# Pseudomonas aeruginosa PA0128, Protein YjdM

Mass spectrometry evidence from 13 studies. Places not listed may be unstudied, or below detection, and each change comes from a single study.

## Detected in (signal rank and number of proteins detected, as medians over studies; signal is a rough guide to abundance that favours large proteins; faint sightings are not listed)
  intracellular in epithelial cells (Pseudomonas aeruginosa with Homo sapiens) [#810 of 4200 (1 study)]
  cultured cells (Pseudomonas aeruginosa with Pseudomonas phage WCHPA-P1) [#1300 of 3400 (1 study)]
  cultured cells (Pseudomonas aeruginosa with Pseudomonas phage phiKZ) [#1300 of 3000 (2 studies, 940 to 1700)]
  cultured cells [#1300 of 2800 (9 studies, middle half 910 to 1800)]

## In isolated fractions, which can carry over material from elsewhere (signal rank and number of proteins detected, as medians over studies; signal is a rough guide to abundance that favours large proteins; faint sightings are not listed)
  cultured cells, soluble fraction [#510 of 2200 (1 study)]

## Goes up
  oxaborole-resistant mutant 5 vs wild type — Pseudomonas aeruginosa cultured in LB medium to early stationary phase — 1.6× (n=4)
  oxaborole-resistant mutant 7 vs wild type — Pseudomonas aeruginosa cultured in LB medium to early stationary phase — 1.6× (n=4)
  oxaborole-resistant mutant 10 vs wild type — Pseudomonas aeruginosa cultured in LB medium to early stationary phase — 1.6× (n=4)
  oxaborole-resistant mutant 11 vs wild type — Pseudomonas aeruginosa cultured in LB medium to early stationary phase — 1.5× (n=4)

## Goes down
  carbenicillin (4 h) vs untreated 4 h control — Pseudomonas aeruginosa clinical isolate LESB58 grown in cation-adjusted Mueller-Hinton broth — 2.4× (n=4)
  piperacillin (4 h) vs untreated 4 h control — Pseudomonas aeruginosa clinical isolate LESB58 grown in cation-adjusted Mueller-Hinton broth — 2× (n=4)

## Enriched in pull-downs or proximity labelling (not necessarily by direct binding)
  heme probe IW02 vs DMSO — probe-labelled, biotin-enriched proteins from Pseudomonas aeruginosa PAO1 cells — 2.3× (n=4)